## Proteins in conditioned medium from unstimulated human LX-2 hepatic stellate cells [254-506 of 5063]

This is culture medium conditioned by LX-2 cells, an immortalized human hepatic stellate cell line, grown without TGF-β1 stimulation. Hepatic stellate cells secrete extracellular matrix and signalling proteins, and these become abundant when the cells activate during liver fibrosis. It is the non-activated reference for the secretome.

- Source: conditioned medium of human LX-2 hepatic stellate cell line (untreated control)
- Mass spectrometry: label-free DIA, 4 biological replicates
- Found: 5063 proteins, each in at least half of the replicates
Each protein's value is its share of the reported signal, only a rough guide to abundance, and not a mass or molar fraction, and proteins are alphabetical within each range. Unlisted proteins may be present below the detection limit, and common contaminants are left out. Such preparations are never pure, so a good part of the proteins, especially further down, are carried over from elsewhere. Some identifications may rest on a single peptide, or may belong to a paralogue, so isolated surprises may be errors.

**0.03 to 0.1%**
ACAT1: annotated in: mitochondrion; ACAT2: annotated in: cytoplasm and cytosol; ACOT7: annotated in: cytoplasm and cytosol; ACTR2: annotated in: cytoplasm and cytoskeleton; ACTR3: annotated in: cytoplasm and cytoskeleton; AEBP1: annotated in: secreted and cytoplasm; AHCY: annotated in: cytoplasm and melanosome; AHSA1: annotated in: cytoplasm and cytosol; AIMP1: annotated in: nucleus and cytoplasm; AIP: annotated in: cytoplasm; AK2: annotated in: mitochondrion; AKR1B1: annotated in: cytoplasm; ALYREF: annotated in: nucleus and cytoplasm; ANP32A: annotated in: nucleus and cytoplasm; ANXA1: annotated in: nucleus and cytoplasm; ANXA6: annotated in: cytoplasm and melanosome; AP2S1: annotated in: cell membrane and membrane; APEX1: annotated in: nucleus and nucleolus; APP: annotated in: cell membrane and membrane.
ARF1: annotated in: Golgi and synapse; ARPC2: annotated in: cytoplasm and cytoskeleton; ARPC3: annotated in: cytoplasm and cytoskeleton; ARPC4: annotated in: cytoplasm and cytoskeleton; ARPC5: annotated in: cytoplasm and cytoskeleton; ATP5F1B: annotated in: mitochondrion; ATP6AP1: annotated in: endoplasmic reticulum and cytoplasmic vesicle; BCCIP: annotated in: nucleus and cytoplasm; BSG: annotated in: melanosome and cell membrane; BTF3: annotated in: cytoplasm and nucleus; C1QBP: annotated in: mitochondrion and nucleus; C1R: annotated in: secreted and cell surface; C3: annotated in: secreted and cell surface; CACYBP: annotated in: nucleus and cytoplasm; CALU: annotated in: endoplasmic reticulum and Golgi; CAND1: annotated in: cytoplasm and nucleus; CAPNS1: annotated in: cytoplasm and cell membrane; CAPZB: annotated in: cytoplasm and cytoskeleton; CBR1: annotated in: cytoplasm.
CCDC80: annotated in: secreted and extracellular space; CCT2: annotated in: cytoplasm; CCT3: annotated in: cytoplasm; CCT4: annotated in: cytoplasm and melanosome; CCT6A: annotated in: cytoplasm; CCT7: annotated in: cytoplasm; CCT8: annotated in: cytoplasm and cytoskeleton; CLIC4: annotated in: cytoplasm and cytoskeleton; CNN3; COL18A1: annotated in: secreted and extracellular space; COL6A2: annotated in: secreted and extracellular space; COTL1: annotated in: cytoplasm and cytoskeleton; CSE1L: annotated in: cytoplasm and nucleus; CSPG4: annotated in: cell membrane and apical cell membrane; CTNNB1: annotated in: cytoplasm and nucleus; CTSD: annotated in: lysosome and melanosome; CTSZ: annotated in: lysosome; DCAF1: annotated in: cytoplasm and nucleus; DDT: annotated in: cytoplasm.
DDX17: annotated in: nucleus and nucleolus; DPYSL2: annotated in: cytoplasm and cytosol; DYNLL2: annotated in: cytoplasm and cytoskeleton; EIF2S1: annotated in: cytoplasm and stress granule; EIF4B; ENSA: annotated in: cytoplasm; ERP29: annotated in: endoplasmic reticulum and melanosome; ESYT1: annotated in: endoplasmic reticulum and cell membrane; ETF1: annotated in: cytoplasm; FBLN1: annotated in: secreted and extracellular space; FDPS: annotated in: cytoplasm; FKBP4: annotated in: cytoplasm and cytosol; FSCN1: annotated in: cytoplasm and cytosol; FUS: annotated in: nucleus; G6PD: annotated in: cytoplasm and cytosol; GGH: annotated in: secreted and extracellular space; GNA13: annotated in: cell membrane and melanosome; GNAI2: annotated in: cytoplasm and cytoskeleton; GNB1.
GOT1: annotated in: cytoplasm; GRN: annotated in: secreted and lysosome; GSN: annotated in: cytoplasm and cytoskeleton; GSS; GYG1: annotated in: cytoplasm and nucleus; H2AZ1/H2AZ2: annotated in: nucleus and chromosome; HARS1: annotated in: cytoplasm; HDGF: annotated in: nucleus and cytoplasm; HEXA: annotated in: lysosome; HEXB: annotated in: lysosome and cytoplasmic vesicle; HINT1: annotated in: cytoplasm and nucleus; HLA-B: annotated in: cell membrane and endoplasmic reticulum; HNRNPDL: annotated in: nucleus and cytoplasm; HNRNPR: annotated in: nucleus and microsome; HSPA13: annotated in: microsome and endoplasmic reticulum; HSPA9: annotated in: mitochondrion and nucleus; HSPB1: annotated in: cytoplasm and nucleus; HSPH1: annotated in: cytoplasm; IDH1: annotated in: cytoplasm and cytosol.
IGFBP4: annotated in: secreted; ILF2: annotated in: nucleus and nucleolus; IQGAP1: annotated in: cell membrane and nucleus; KHDRBS1: annotated in: nucleus and cytoplasm; KHSRP: annotated in: nucleus and cytoplasm; KRT8: annotated in: cytoplasm and nucleus; LAMC1: annotated in: secreted and extracellular space; LASP1: annotated in: cytoplasm and cell cortex; LGALS3: annotated in: cytoplasm and nucleus; LMNB2: annotated in: nucleus; MACROH2A1: annotated in: nucleus and chromosome; MAP1B: annotated in: cytoplasm and cytoskeleton; MAP4: annotated in: cytoplasm and cytoskeleton; MAPRE1: annotated in: cytoplasm and cytoskeleton; MAT2A; MESD: annotated in: endoplasmic reticulum; MFGE8: annotated in: membrane and secreted; MMP9: annotated in: secreted and extracellular space; MYBBP1A: annotated in: cytoplasm and nucleus.
MYH14; NACA: annotated in: cytoplasm and nucleus; NAP1L4: annotated in: nucleus and cytoplasm; NASP: annotated in: cytoplasm and nucleus; NAXE: annotated in: mitochondrion and secreted; NID1: annotated in: secreted and extracellular space; NPEPPS: annotated in: cytoplasm and cytosol; NSFL1C: annotated in: nucleus and Golgi; NUTF2: annotated in: cytoplasm and cytosol; OTUB1: annotated in: cytoplasm; PA2G4: annotated in: cytoplasm and nucleus; PABPC1: annotated in: cytoplasm and stress granule; PCMT1: annotated in: cytoplasm and cytosol; PCSK9: annotated in: cytoplasm and secreted; PDIA6: annotated in: endoplasmic reticulum and cell membrane; PDLIM7: annotated in: cytoplasm and cytoskeleton; PEPD; PFDN2: annotated in: nucleus and cytoplasm; PGD: annotated in: cytoplasm.
PGM2: annotated in: cytoplasm and cytosol; PHGDH; PLOD1: annotated in: rough endoplasmic reticulum membrane; PPA1: annotated in: cytoplasm; PPM1G: annotated in: cytoplasm and membrane; PPP1CA: annotated in: cytoplasm and nucleus; PPP2R1A: annotated in: cytoplasm and nucleus; PRCP: annotated in: lysosome; PRDX3: annotated in: mitochondrion and cytoplasm; PRKAR1A: annotated in: cell membrane; PRKCSH: annotated in: endoplasmic reticulum; PRNP: annotated in: cell membrane and Golgi; PRPS1; PSMA3: annotated in: cytoplasm and nucleus; PSMA6: annotated in: cytoplasm and nucleus; PSMB2: annotated in: cytoplasm and nucleus; PSMB6: annotated in: cytoplasm and nucleus; PSME2; PXDN: annotated in: secreted and extracellular space.
RAB11B: annotated in: recycling endosome membrane and cytoplasmic vesicle; RAB1B: annotated in: cytoplasm and membrane; RAD23B: annotated in: nucleus and cytoplasm; RBM3: annotated in: nucleus and cytoplasm; RBMX: annotated in: nucleus; RCN1: annotated in: endoplasmic reticulum; RGMB: annotated in: cell membrane and membrane raft; RPL10A: annotated in: cytoplasm; RPL11: annotated in: nucleus and nucleolus; RPL22: annotated in: cytoplasm; RPL23A: annotated in: cytoplasm and nucleus; RPL27A: annotated in: cytoplasm; RPL30: annotated in: cytoplasm; RPL31: annotated in: cytoplasm; RPL35: annotated in: cytoplasm; RPL7: annotated in: cytoplasm; RPL7A: annotated in: cytoplasm; RPLP0: annotated in: nucleus and cytoplasm; RPS20: annotated in: cytoplasm.
RPS3: annotated in: cytoplasm and nucleus; RPS3A: annotated in: cytoplasm and nucleus; RPS5: annotated in: cytoplasm and nucleus; RPS7: annotated in: cytoplasm and cytoskeleton; RRS1: annotated in: nucleus and nucleolus; RTF1: annotated in: nucleus and nucleoplasm; S100A10; S100A13: annotated in: cytoplasm and secreted; S100A6: annotated in: nucleus and cytoplasm; SEPTIN11: annotated in: cytoplasm and cytoskeleton; SEPTIN2: annotated in: cytoplasm and cytoskeleton; SERPINE2: annotated in: secreted and extracellular space; SFPQ: annotated in: nucleus and cytoplasm; SKP1; SMC3: annotated in: nucleus and chromosome; SNRPB/SNRPN: annotated in: cytoplasm and cytosol; SNRPD2: annotated in: cytoplasm and cytosol; SNRPF: annotated in: cytoplasm and cytosol; SPTAN1: annotated in: cytoplasm and cytoskeleton.
SRGN: annotated in: cytoplasmic granule and cytolytic granule; SRP14: annotated in: cytoplasm; SRP9: annotated in: cytoplasm; SRSF2: annotated in: nucleus and nucleoplasm; SRSF3: annotated in: nucleus and cytoplasm; SRSF6: annotated in: nucleus; ST13: annotated in: cytoplasm; SUMO1: annotated in: nucleus and cytoplasm; SUPT16H: annotated in: nucleus and chromosome; TALDO1: annotated in: nucleus and cytoplasm; TARS1: annotated in: cytoplasm; TCP1: annotated in: cytoplasm and cytosol; TFAM: annotated in: mitochondrion; TGFB1: annotated in: secreted and extracellular space; TNC: annotated in: secreted and extracellular space; TNPO3: annotated in: nucleus and cytoplasm; TPD52L2; TPM1: annotated in: cytoplasm and cytoskeleton; TPP1: annotated in: lysosome and melanosome.
TPT1: annotated in: cytoplasm; TXNDC17: annotated in: cytoplasm; TXNDC5: annotated in: endoplasmic reticulum; TXNRD1: annotated in: cytoplasm and nucleus; UBA1: annotated in: cytoplasm and mitochondrion; USP14: annotated in: cytoplasm and cell membrane; VCAN: annotated in: secreted and extracellular space; VPS26A: annotated in: cytoplasm and endosome membrane; VPS35: annotated in: cytoplasm and membrane; YWHAH; ZYX: annotated in: cytoplasm and cytoskeleton.

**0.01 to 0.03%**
ACTN2: annotated in: cytoplasm and myofibril; ADH5: annotated in: cytoplasm; COL5A2: annotated in: secreted and extracellular space; COPA: annotated in: cytoplasm and Golgi; CSTB: annotated in: cytoplasm and nucleus; CYCS: annotated in: mitochondrion; DDB1: annotated in: cytoplasm and nucleus; DDX39B: annotated in: nucleus and cytoplasm.
ERP44: annotated in: endoplasmic reticulum; FKBP3: annotated in: nucleus; FLII: annotated in: nucleus and cytoplasm; G3BP1: annotated in: cytoplasm and cytosol; JPT1: annotated in: nucleus and cytoplasm; LAP3: annotated in: cytoplasm; NID2: annotated in: secreted and extracellular space; NUDC: annotated in: cytoplasm and cytoskeleton.
OLFML3: annotated in: secreted; PHKG2; PPME1; PPP1R14B: annotated in: cytoplasm; PPP5C: annotated in: nucleus and cytoplasm; PTBP2: annotated in: nucleus; PTGES3: annotated in: cytoplasm; RAB6A: annotated in: Golgi and cytoplasmic vesicle.
RAP1B: annotated in: cell membrane and cytoplasm; RPS25: annotated in: cytoplasm; RPS8: annotated in: cytoplasm and membrane; SNRPD1: annotated in: cytoplasm and cytosol; SNRPD3: annotated in: cytoplasm and cytosol; USP5: annotated in: cytoplasm and stress granule; XPO1: annotated in: cytoplasm and nucleus; XRCC5: annotated in: nucleus and nucleolus.
XRCC6: annotated in: nucleus and chromosome.